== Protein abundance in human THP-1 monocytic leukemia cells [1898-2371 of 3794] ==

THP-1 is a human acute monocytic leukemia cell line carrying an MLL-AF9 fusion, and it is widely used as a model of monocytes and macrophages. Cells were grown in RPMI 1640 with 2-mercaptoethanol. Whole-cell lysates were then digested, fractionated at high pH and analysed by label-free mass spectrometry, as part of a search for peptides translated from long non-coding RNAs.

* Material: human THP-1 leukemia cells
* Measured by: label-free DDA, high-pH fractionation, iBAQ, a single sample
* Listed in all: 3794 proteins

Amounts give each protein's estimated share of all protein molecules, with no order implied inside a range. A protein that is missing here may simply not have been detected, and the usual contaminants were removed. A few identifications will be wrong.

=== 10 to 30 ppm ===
AARS2; ABCB10; ABCB7; ACAA1; ACADSB; ACBD3; ACO1; ADK; ADO; AFDN; AHSA1; AKAP1; AKR1C3; AKR7A2; AKT1S1; ALDH4A1; ALDH5A1; ALG2; AMPD2; ANAPC1; ANAPC11; ANAPC5; ANK1; ANKMY2; ANKRD16; ANKRD17; ANKRD28.
ANXA6; AP2A2; APOBEC3C/APOBEC3F/APOBEC3D; APTX; ARHGAP18; ARHGAP5; ARHGEF1; ASPSCR1; ATF6B; ATG16L1; ATG5; ATG7; ATG9A; ATL3; ATP6AP1; ATP6V0A1; ATP6V1C1; AVL9; B7Z532 (60 kDa heat shock protein, mitochondrial); BAG5; BAIAP2; BAZ1B; BCAP31; BCR; BCS1L; BMP2K; BMS1.
BRD2; BRD4; BTK; C1orf50; C1orf52; CAPN2; CARS1; CASP2; CASP6; CAVIN1; CAVIN2; CBL; CBX8; CCDC137; CCDC22; CCDC51; CCDC86; CCM2; CCNB2; CCNH; CCNK; CCNT1; CD2AP; CDC16; CDC23; CDC27; CDC40.
CDCA2; CDH19; CHAC2; CHMP4A; CHUK; CIB1; CIZ1; CLCN3; CLPTM1; CNOT7; COA7; CTNND1; CTR9; CTSB; CTU1; CUL1; CUL5; CUTC; DCAKD; DCP1A; DDX10; DDX20; DDX31; DDX50; DDX52; DECR2; DERA.
DHPS; DHRS11; DHRS13; DHRS4; DHX36; DHX37; DIAPH1; DIP2B; DNAAF5; DYNC1LI2; ECD; EED; EHD4; EIF2D; EIF3E; EIPR1; ELF1; ELF2; EMC8; EPB41L3; ERCC2; ERMP1; EXOSC1; EZR; FAM50A; FAM98B; FANCI.
FARS2; FASTKD2; FBXO3; FBXW11; FLII; GALNT7; GBE1; GDE1; GFPT1; GHDC; GIT1; GMDS; GMPPA; GMPR2; GNL3L; GOLGA3; GPKOW; GRK2; GSK3B; GSN; GSTM4/GSTM1; GSTZ1; GTF2H2/GTF2H2C; GTF3C2; GTPBP10; HAUS2; HAUS3.
HAX1; HECTD1; HEXA; HIP1R; HMG20B; HOOK3; HOXB4; HS1BP3; HSD17B12; HSD17B7; HSPA13; HTATIP2; HTATSF1; IFITM1; IFRD1; IFT20; IL2RG; ILKAP; IPO4; ISG20L2; ISOC2; ITGA5; KATNB1; KDM3B; KDM5C; KHDC4; KIAA1143.
KIAA1191; KIDINS220; KIF11; KIF20A; KLHDC3; KNOP1; KNSTRN; KRR1; KRT19; KTN1; L3HYPDH; LEF1; LENG8; LEO1; LIMA1; LPCAT1; LRRC57; LSG1; LTN1; LZIC; MAP2K7; MAPK14; MARCHF5; MCU; MDC1; MECP2; MED15.
MED29; MEMO1; METTL16; METTL3; MFN2; MID1IP1; MIEF1; MIPEP; MKLN1; MMAB; MON1B; MPZL1; MRPL58; MRPS18A; MTAP; MTBP; MTHFD2; MTIF2; MTMR9; MTR; MYL12A/MYL9/MYL12B; MYO6; NAA25; NAA30; NADSYN1; NARS2; NBN.
NCDN; NDC80; NEK7; NEK9; NFAT5; NFKB2; NGLY1; NIPSNAP2; NKRF; NLRP2; NMRAL1; NOC3L; NOL10; NOL9; NQO1; NUCB2; NUDT2; NUMB; NUP160; NUP188; NUP88; ODR4; OK/KNS-cl.6; OPLAH; OSBPL3; OSTF1; PAK1IP1.
PANK4; PAXBP1; PAXX; PC; PCM1; PDCD4; PDLIM1; PDPK2P/PDPK1; PDXK; PFKM; PGM1; PHF14; PHPT1; PIGA; PIGS; PIGT; PIR; PITX1; PLA2G4A; PLAA; PLCG2; PLIN2; PLPBP; PLS1; POLA1; POLDIP3; POLE.
POLR1A; POLR1E; POLR3C; POLRMT; POP1; PPAN; PPP1R7; PPP1R9B; PPP4C; PPP5C; PPP6C; PPP6R3; PRCC; PRKCI; PRMT6; PRP4K; PRPF6; PRPSAP1; PRSS21; PRUNE1; PSTPIP2; PTGFRN; PTPMT1; PTPN1; PTPN11; PTPN12; PUM3.
QTRT1; QTRT2; RAB3GAP1; RAB3GAP2; RAB9A/RAB9B; RAVER2; RBL2; RBM12B; RBM26; RBM5; RFC1; RFC3; RHOG; RIF1; RMDN3; RNF2; RNF20; RNPS1; RPIA; RPL26; RPRD1B; RPRD2; RPS6KA3; RPUSD2; RRBP1; RRP36; RTRAF.
RUNX1; SAAL1; SAMD1; SCLY; SCML2; SCO1; SCRIB; SCYL1; SEC24A; SEPHS1; SEPTIN8; SERPINB9; SFXN4; SH3BP1/BARGIN; SHKBP1; SHOC2; SIN3A; SLAIN2; SLC25A36/SLC25A33; SLC27A2; SLC30A1; SLC4A1AP; SLK; SMC1A; SMCHD1; SMPD4; SNRNP48.
SNX17; SNX4; SPART; SPG21; SPRYD7; SPTA1; SPTB; SQLE; SSU72; STAG2; STAM2; STARD3; STAU2; STING1; STK38; STK4; STRN; SULT1A3; SUZ12; TACO1; TAMM41; TAOK1; TARS2; TBC1D23; TBCB; TBCC; TCF12.
TENT4B; TEX264; TEX30; TFG; TFIP11; THADA; THOC7; THOP1; TIPRL; TKFC; TNPO2; TOLLIP; TOR3A; TPMT; TRADD; TRIM32; TRIP12; TRMT12; TSR3; TUBB2B/TUBB2A; TUBGCP2; TWF1; TXNIP; TYK2; UBA5; UBE2C; UBE2O.
UBE2Q1; UBE4A; UBE4B; UBP1; UBQLN2; UBR5; UFL1; UFSP2; UHRF2; USP47; UTP18; UTP20; UTP25; VPS52; VPS72; WAC; WBP11; WDFY4; WDR4; WDR44; WDR48; WDR55; WDR6; WIZ; WRNIP1; XPNPEP1; XPO4.
XPO7; XPOT; XRCC1; XRN2; YWHAG; ZBTB7B; ZC3H11A/ZC3H11B; ZC3H14; ZFC3H1; ZNF121; ZNF346; ZNF385A; ZNF668; ZNRF2; ZWINT.